# Equus caballus HTRA1 HtrA serine peptidase 1 [A0A3Q2H9Q8]

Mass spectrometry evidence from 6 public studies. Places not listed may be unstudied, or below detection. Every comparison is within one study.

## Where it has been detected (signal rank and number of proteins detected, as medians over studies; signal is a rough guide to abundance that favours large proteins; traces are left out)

- superficial digital flexor tendon [#130 of 4600 (1 study)]
- articular cartilage [#130 of 3000 (1 study)]
- deep digital flexor tendon [#170 of 3900 (1 study)]
- myofibroblasts [#190 of 3200 (1 study)]
- common digital extensor tendon [#360 of 3800 (1 study)]
- seminal plasma [#170 of 550 (1 study)]
- endometrium [#570 of 2000 (1 study)]
- synovial fluid [#350 of 670 (1 study)]

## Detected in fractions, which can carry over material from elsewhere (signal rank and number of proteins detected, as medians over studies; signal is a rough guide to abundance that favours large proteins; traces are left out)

- co-culture, culture medium [#41 of 600 (1 study)]
- myofibroblasts, culture medium [#49 of 610 (1 study)]

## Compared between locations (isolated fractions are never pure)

- Equus caballus; deep digital flexor tendon vs common digital extensor tendon: 2.4x higher (n=19)
- Equus caballus; superficial digital flexor tendon vs common digital extensor tendon: 3.3x higher (n=19)